Title: Interactome of HA-tagged SARS-CoV-2 NSP6 in human A549 lung cells

Human A549 lung adenocarcinoma cells expressing HA-tagged SARS-CoV-2 NSP6 from a lentivirus were harvested three days after transduction. Host proteins bound to the bait were purified with anti-HA agarose and compared with control pull-downs of unrelated HA-tagged proteins or from non-transduced cells. NSP6 is a multi-pass ER membrane protein that shapes the ER-derived double-membrane vesicles used for viral RNA replication and has been linked to autophagy.

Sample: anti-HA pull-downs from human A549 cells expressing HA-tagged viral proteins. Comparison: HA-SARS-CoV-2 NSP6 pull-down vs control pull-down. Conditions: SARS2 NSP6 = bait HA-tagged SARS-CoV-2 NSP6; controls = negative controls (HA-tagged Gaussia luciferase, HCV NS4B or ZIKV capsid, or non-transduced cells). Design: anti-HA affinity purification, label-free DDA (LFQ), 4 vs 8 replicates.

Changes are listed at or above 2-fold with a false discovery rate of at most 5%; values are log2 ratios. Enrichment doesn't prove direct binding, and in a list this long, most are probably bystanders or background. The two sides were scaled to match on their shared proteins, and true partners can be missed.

Of 2393 proteins tested, 153 were enriched.

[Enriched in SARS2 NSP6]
Gene	Name	Log2 ratio	Consistent replicates
CAV2	Caveolin-2	+6.2	4/4
CAV1	Caveolin-1	+6.1	4/4
VKORC1L1	Vitamin K epoxide reductase complex subunit 1-like protein 1	+5.9	4/4
VDAC2	Non-selective voltage-gated ion channel VDAC2	+5.6	4/4
ATP5PD	ATP synthase peripheral stalk subunit d, mitochondrial	+5.2	4/4
ATP5PB	ATP synthase peripheral stalk subunit b, mitochondrial	+5.1	4/4
ATP5F1D	ATP synthase F(1) complex subunit delta, mitochondrial	+4.8	4/4
FADS1	Acyl-CoA (8-3)-desaturase	+4.5	4/4
ATP5F1B	ATP synthase F(1) complex subunit beta, mitochondrial	+4.5	4/4
YIPF5	Protein YIPF5	+4.5	4/4
CDS2	Phosphatidate cytidylyltransferase 2	+4.4	4/4
HM13	Signal peptide peptidase	+4.1	4/4
ATP5PO	ATP synthase peripheral stalk subunit OSCP, mitochondrial	+4.0	4/4
ABCC1	Multidrug resistance-associated protein 1	+4.0	4/4
MBOAT7	Membrane-bound acylglycerophosphatidylinositol O-acyltransferase MBOAT7	+4.0	4/4
SOAT1	Sterol O-acyltransferase 1	+3.9	4/4
ATP5PF	ATP synthase peripheral stalk subunit F6, mitochondrial	+3.8	4/4
MMGT1	ER membrane protein complex subunit 5	+3.6	3/3
RER1	Protein RER1	+3.5	4/4
STOM	Stomatin	+3.5	4/4
SLC16A3	Monocarboxylate transporter 4	+3.5	4/4
ATP5F1A	ATP synthase F(1) complex subunit alpha, mitochondrial	+3.4	4/4
EMC1	ER membrane protein complex subunit 1	+3.3	4/4
FADS2	Acyl-CoA 6-desaturase	+3.2	4/4
VDAC1	Non-selective voltage-gated ion channel VDAC1	+3.1	4/4
SLC1A5	Neutral amino acid transporter B(0)	+3.1	4/4
ATP9A	Probable phospholipid-transporting ATPase IIA	+3.1	4/4
DHCR7	7-dehydrocholesterol reductase	+3.1	4/4
VMP1	Vacuole membrane protein 1	+3.0	4/4
MAN1B1	Endoplasmic reticulum mannosyl-oligosaccharide 1,2-alpha-mannosidase	+3.0	4/4
RTN4	Reticulon-4	+3.0	4/4
HACD3	Very-long-chain (3R)-3-hydroxyacyl-CoA dehydratase 3	+3.0	4/4
CERS2	Ceramide synthase 2	+3.0	4/4
DDOST	Dolichyl-diphosphooligosaccharide--protein glycosyltransferase 48 kDa subunit	+2.9	4/4
SLC7A5	Large neutral amino acids transporter small subunit 1	+2.9	4/4
RP9	Retinitis pigmentosa 9 protein	+2.9	4/4
VDAC3	Non-selective voltage-gated ion channel VDAC3	+2.8	4/4
DERL1	Derlin-1	+2.8	4/4
ATP1A1	Sodium/potassium-transporting ATPase subunit alpha-1	+2.8	4/4
TMEM43	Transmembrane protein 43	+2.8	4/4
SEC61A1	Protein transport protein Sec61 subunit alpha isoform 1	+2.7	4/4
ICMT	Protein-S-isoprenylcysteine O-methyltransferase	+2.6	4/4
ATP5MG	ATP synthase F(0) complex subunit g, mitochondrial	+2.5	4/4
CEPT1	Choline/ethanolaminephosphotransferase 1	+2.4	4/4
ABCC3	ATP-binding cassette sub-family C member 3	+2.4	4/4
SQLE	Squalene monooxygenase	+2.4	4/4
STT3A	Dolichyl-diphosphooligosaccharide--protein glycosyltransferase subunit STT3A	+2.2	4/4
TMCO1	Calcium load-activated calcium channel	+2.2	4/4
ATP5F1C	ATP synthase F(1) complex subunit gamma, mitochondrial	+2.2	4/4
RPN2	Dolichyl-diphosphooligosaccharide--protein glycosyltransferase subunit 2	+2.2	4/4
ANO6	Anoctamin-6	+2.1	4/4
RPN1	Dolichyl-diphosphooligosaccharide--protein glycosyltransferase subunit 1	+2.1	4/4
MPDU1	Mannose-P-dolichol utilization defect 1 protein	+2.1	4/4
TMEM165	Putative divalent cation/proton antiporter TMEM165	+2.1	4/4
CLPTM1L	Lipid scramblase CLPTM1L	+2.0	4/4
CHCHD3	MICOS complex subunit MIC19	+2.0	4/4
CBX5	Chromobox protein homolog 5	+1.9	4/4
NUP210	Nuclear pore membrane glycoprotein 210	+1.9	4/4
FUS	RNA-binding protein FUS	+1.9	4/4
MGST3	Glutathione S-transferase 3, mitochondrial	+1.9	4/4
MT-CO3	Cytochrome c oxidase subunit 3	+1.9	4/4
SLC12A2	Solute carrier family 12 member 2	+1.9	4/4
SLC39A7	Zinc transporter SLC39A7	+1.8	4/4
NKAP	NF-kappa-B-activating protein	+1.8	4/4
TNPO3	Transportin-3	+1.7	4/4
PHB1	Prohibitin 1	+1.7	4/4
SLC2A1	Solute carrier family 2, facilitated glucose transporter member 1	+1.7	4/4
HSD17B12	Very-long-chain 3-oxoacyl-CoA reductase	+1.7	4/4
ABCG2	Broad substrate specificity ATP-binding cassette transporter ABCG2	+1.7	4/4
HNRNPH3	Heterogeneous nuclear ribonucleoprotein H3	+1.7	4/4
CLU	Clusterin	+1.7	4/4
HNRNPA2B1	Heterogeneous nuclear ribonucleoproteins A2/B1	+1.6	4/4
MT-CO2	Cytochrome c oxidase subunit 2	+1.6	4/4
RRP12	RRP12-like protein	+1.6	4/4
SLC35E1	Solute carrier family 35 member E1	+1.6	4/4
XPO1	Exportin-1	+1.6	4/4
ATP2B1	Plasma membrane calcium-transporting ATPase 1	+1.6	4/4
HNRNPA3	Heterogeneous nuclear ribonucleoprotein A3	+1.5	4/4
HSPA8	Heat shock cognate 71 kDa protein	+1.5	4/4
LPGAT1	Acyl-CoA:lysophosphatidylglycerol acyltransferase 1	+1.5	4/4
DHX9	ATP-dependent RNA helicase A	+1.5	4/4
EWSR1	RNA-binding protein EWS	+1.5	4/4
IMMT	MICOS complex subunit MIC60	+1.4	4/4
SCD	Stearoyl-CoA desaturase	+1.4	4/4
CBX1	Chromobox protein homolog 1	+1.4	4/4
DDX46	Probable ATP-dependent RNA helicase DDX46	+1.4	4/4
HSPA6/HSPA7	Heat shock 70 kDa protein 6	+1.3	4/4
SAMM50	Sorting and assembly machinery component 50 homolog	+1.3	4/4
BAG2	BAG family molecular chaperone regulator 2	+1.2	4/4
TECR	Very-long-chain enoyl-CoA reductase	+1.2	4/4
ZNF207	BUB3-interacting and GLEBS motif-containing protein ZNF207	+1.2	4/4
HSPA9	Stress-70 protein, mitochondrial	+1.2	4/4

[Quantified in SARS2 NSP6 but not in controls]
Gene	Protein	Replicates detected
SURF4	Surfeit locus protein 4	4/4
GCNT3	Beta-1,3-galactosyl-O-glycosyl-glycoprotein beta-1,6-N-acetylglucosaminyltransferase 3	4/4
NPC1	NPC intracellular cholesterol transporter 1	4/4
TMEM59	Transmembrane protein 59	4/4
SLC35B2	Adenosine 3'-phospho 5'-phosphosulfate transporter 1	4/4
EMC7	Endoplasmic reticulum membrane protein complex subunit 7	4/4
DERL2	Derlin-2	4/4
PIGS	GPI-anchor transamidase component PIGS	4/4
ITM2C	Integral membrane protein 2C	4/4
TM9SF2	Transmembrane 9 superfamily member 2	4/4
TTYH3	Protein tweety homolog 3	4/4
TMEM245	Transmembrane protein 245	4/4
AMFR	E3 ubiquitin-protein ligase AMFR	4/4
ALDH7A1	Alpha-aminoadipic semialdehyde dehydrogenase	4/4
TNRC6B	Trinucleotide repeat-containing gene 6B protein	4/4
PIGO	GPI ethanolamine phosphate transferase 3, catalytic subunit	4/4
WFS1	Wolframin	4/4
ATP5F1E/ATP5F1EP2	ATP synthase F(1) complex subunit epsilon, mitochondrial	4/4
BRI3BP	BRI3-binding protein	4/4
LPCAT3	Lysophospholipid acyltransferase 5	4/4
GPAA1	GPI-anchor transamidase component GPAA1	4/4
STRA6	Receptor for retinol uptake STRA6	4/4
SLC33A1	Acetyl-coenzyme A transporter 1	4/4
SLC30A7	Zinc transporter 7	4/4
ADGRG1	Adhesion G-protein coupled receptor G1	4/4
TSPAN14	Tetraspanin-14	4/4
POR	NADPH--cytochrome P450 reductase	4/4
TMEM41B	Transmembrane protein 41B	4/4
EI24	Etoposide-induced protein 2.4 homolog	4/4
PIGU	GPI-anchor transamidase component PIGU	4/4
ATP6AP2	Renin receptor	4/4
SLC39A14	Metal cation symporter ZIP14	4/4
RNF5	E3 ubiquitin-protein ligase RNF5	4/4
PTDSS2	Phosphatidylserine synthase 2	4/4
RETREG3	Reticulophagy regulator 3	4/4
CPD	Carboxypeptidase D	4/4
TMEM109	Voltage-gated monoatomic cation channel TMEM109	4/4
UNC93B1	Protein unc-93 homolog B1	4/4
FLVCR1	Choline/ethanolamine transporter FLVCR1	4/4
SLC7A6	Y+L amino acid transporter 2	4/4
COG2	Conserved oligomeric Golgi complex subunit 2	4/4
RABL3	Rab-like protein 3	4/4
MSMO1	Methylsterol monooxygenase 1	4/4
ATP13A3	Polyamine-transporting ATPase 13A3	4/4
SCAMP1	Secretory carrier-associated membrane protein 1	4/4
ATG9A	Autophagy-related protein 9A	4/4
HACD2	Very-long-chain (3R)-3-hydroxyacyl-CoA dehydratase 2	4/4
SLC38A10	Solute carrier family 38 member 10	4/4
EMC4	ER membrane protein complex subunit 4	4/4
SLC6A15	Sodium-dependent neutral amino acid transporter B(0)AT2	4/4
SCAMP4	Secretory carrier-associated membrane protein 4	4/4
ABCB8	Mitochondrial potassium channel ATP-binding subunit	4/4
ATP1B3	Sodium/potassium-transporting ATPase subunit beta-3	4/4
ADPGK	ADP-dependent glucokinase	4/4
COG1	Conserved oligomeric Golgi complex subunit 1	4/4
STARD3NL	STARD3 N-terminal-like protein	4/4
NUP153	Nuclear pore complex protein Nup153	4/4
ATP13A1	Endoplasmic reticulum transmembrane helix translocase	4/4
CHAMP1	Chromosome alignment-maintaining phosphoprotein 1	4/4
MAGT1	Dolichyl-diphosphooligosaccharide--protein glycosyltransferase subunit MAGT1	4/4
YIPF3	Protein YIPF3	4/4

Caveolins, ATP synthase subunits and VDACs rank highest. Many ER membrane proteins follow, including EMC subunits (EMC1, MMGT1/EMC5, EMC7), the derlins DERL1 and DERL2, and lipid-metabolism enzymes such as FADS1, FADS2, SOAT1, DHCR7, CDS2 and MBOAT7. Some of these abundant membrane proteins also co-purify with other multi-pass viral baits, so not every hit need be specific to NSP6.